Title: RNF126 (RING-type E3 ubiquitin transferase), Gallus gallus

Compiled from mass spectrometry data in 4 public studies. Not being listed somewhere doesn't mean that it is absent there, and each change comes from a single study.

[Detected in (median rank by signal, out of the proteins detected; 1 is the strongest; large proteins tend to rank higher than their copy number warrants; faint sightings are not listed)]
- midbrain	rank 2100 of 5800 (1 study)
- brain	rank 2300 of 6300 (1 study)
- DT40 cells	rank 2700 of 4100 (1 study)
- liver	rank 3000 of 5300 (1 study)

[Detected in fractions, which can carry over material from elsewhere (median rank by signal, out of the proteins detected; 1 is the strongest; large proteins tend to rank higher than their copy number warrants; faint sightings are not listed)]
- DT40 cells, chromatin	rank 1400 of 5700 (1 study)